**Hagh – Hydroxyacylglutathione hydrolase, mitochondrial, Rattus norvegicus**

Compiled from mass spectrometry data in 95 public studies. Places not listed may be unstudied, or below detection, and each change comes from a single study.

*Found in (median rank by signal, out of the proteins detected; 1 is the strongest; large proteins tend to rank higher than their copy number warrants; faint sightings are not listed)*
• spermatids [#61 of 4200 (1 study)]
• spermatocytes [#84 of 4300 (1 study)]
• testis [#150 of 3000 (4 studies, 120 to 180)]
• kidney [#340 of 4000 (6 studies, 290 to 620)]
• liver [#380 of 3000 (14 studies, middle half 310 to 590)]
• kidney tubules [#600 of 5900 (1 study)]
• primary hepatocytes [#420 of 2200 (1 study)]
• spinal cord [#680 of 5500 (4 studies, 220 to 1700)]
• blood [#370 of 1400 (1 study)]
• visual cortex [#440 of 1900 (1 study)]
• urine [#460 of 1900 (1 study)]
• cochlea [#540 of 2000 (1 study)]
• brain [#690 of 3200 (9 studies, middle half 560 to 780)]
• medial amygdala [#830 of 4500 (1 study)]
• muscle [#490 of 1400 (1 study)]
• intestinal fluid [#280 of 480 (1 study)]
• Sertoli cells [#860 of 4400 (1 study)]
• NR8383 cells [#1000 of 6000 (1 study)]
• left ventricle [#970 of 5400 (1 study)]
• neocortex [#780 of 3300 (1 study)]
• right ventricle [#1000 of 5300 (1 study)]
• hippocampus [#930 of 4200 (10 studies, middle half 760 to 1100)]
• spinal dorsal horn [#590 of 1700 (1 study)]
• glomerulus [#1200 of 6200 (1 study)]
• retina [#400 of 690 (1 study)]
• nucleus accumbens [#1200 of 5900 (2 studies, 1100 to 1200)]
• INS-1E cells [#1300 of 6300 (2 studies, 1300 to 1400)]
• lateral septum [#1000 of 3800 (1 study)]
• left atrium [#1300 of 5600 (1 study)]
• right atrium [#1400 of 5700 (1 study)]
• trigeminal ganglion [#1300 of 4800 (1 study)]
• oligodendrocyte precursor cells [#1100 of 3400 (1 study)]
• PC12 cells [#1100 of 3600 (3 studies, 690 to 1800)]
• INS-1 cells [#1400 of 5000 (1 study)]
• spleen [#1000 of 2600 (1 study)]
• frontal cortex [#1600 of 5800 (2 studies, 1300 to 1900)]
• cultured neuronal cells [#1700 of 6300 (1 study)]
• heart ventricle [#990 of 2100 (1 study)]
• medial prefrontal cortex [#1500 of 4500 (1 study)]
• skeletal muscle [#1200 of 2600 (2 studies, 760 to 1600)]
• atrial cardiomyocytes [#1500 of 4400 (1 study)]
• submandibular gland [#1600 of 4700 (1 study)]
• lung [#1700 of 5100 (3 studies, 1300 to 1800)]
• heart [#1100 of 2100 (13 studies, middle half 760 to 1400)]
• thymus [#1500 of 3800 (1 study)]
• heart left ventricle [#1400 of 3300 (4 studies, 1100 to 1700)]
• cerebral cortex [#1600 of 3900 (1 study)]
• cardiomyocytes [#1800 of 4700 (2 studies)]
• prostate [#1800 of 3900 (1 study)]
• cortical neurons [#1700 of 3300 (2 studies, 1300 to 2100)]
• neurointermediate lobe of pituitary [#2700 of 7400 (2 studies, 2600 to 2800)]
• bone marrow mesenchymal stromal cells [#2900 of 7300 (1 study)]
• primitive heart tube [#2900 of 7100 (1 study)]
• INS-1 832/13 cells [#2100 of 3200 (1 study)]
• heart primordium [#3700 of 7200 (1 study)]

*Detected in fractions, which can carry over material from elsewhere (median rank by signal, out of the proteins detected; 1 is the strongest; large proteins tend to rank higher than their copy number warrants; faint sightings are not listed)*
• juxtamedullary renal cortex, depleted of abundant proteins [#250 of 1500 (1 study)]
• kidney, mitochondria [#220 of 810 (1 study)]
• outer renal cortex, depleted of abundant proteins [#310 of 1500 (1 study)]
• INS-1E cells, cytoplasm [#730 of 6800 (1 study)]
• liver, microsomes [#1300 of 5400 (1 study)]
• frontal cortex, synaptosomes [#1500 of 6700 (1 study)]

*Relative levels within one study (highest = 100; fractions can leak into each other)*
• liver 100, testis 85, kidney 54, brain 19, down to lung 5
• testis 100, kidney 79, skeletal muscle 8, lung 8
• fractions of INS-1E cells: cytoplasm 100, whole 37, membranes 11, nucleus 3

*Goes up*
• angiotumoroids of primary rat breast tumor cells co-cultured with adipose-derived microvascular fragments in low-attachment culture vs spheroids of primary rat breast tumor cells grown in low-attachment culture; angiotumoroid (tumor cells plus microvascular fragments) vs tumor cell spheroid: 1.8-fold (n=4)
• membrane-enriched fraction of rat L6 myoblast cell line differentiated into myotubes; 3 days of differentiation vs undifferentiated myoblasts: 1.7-fold (n=3)
• membrane-enriched fraction of rat L6 myoblast cell line differentiated into myotubes; 7-day myotubes vs undifferentiated myoblasts: 3.4-fold (n=3)

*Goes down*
• neonatal rat ventricular myocytes in culture; Tbx18 transduction vs GFP transduction: 1.4-fold (n=5)

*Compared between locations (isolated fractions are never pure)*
• Rattus norvegicus; brain vs liver: 2.7-fold lower (n=3)
• Rattus norvegicus INS-1E cells; cytoplasm vs total lysate: 2.1-fold higher (n=3)
• Rattus norvegicus INS-1E cells; membrane fraction vs total lysate: 4-fold lower (n=3)
• Rattus norvegicus INS-1E cells; nucleus vs total lysate: 12-fold lower (n=3)
• Rattus norvegicus; kidney vs lung: 12-fold higher (n=8, technical repeats)
• Rattus norvegicus; kidney vs liver: 1.6-fold lower (n=3)
• Rattus norvegicus; tubules vs glomeruli, after ex vivo perifusion: 3.6-fold higher (n=3)
• heart tissue of rats; left atrium vs left ventricle: 1.5-fold lower (n=3)
• Rattus norvegicus; liver vs brain: 4.9-fold higher (n=8, technical repeats)
• Rattus norvegicus; lung vs kidney: 10-fold lower (n=4)
• Rattus norvegicus; skeletal muscle vs liver, both fresh frozen: 2.5-fold lower (n=4)
• heart tissue of rats; right atrium vs right ventricle: 1.6-fold lower (n=3)
• Rattus norvegicus; leg muscle vs kidney: 8.6-fold lower (n=4)
• Rattus norvegicus; testis vs liver, both fresh frozen: 1.8-fold higher (n=4)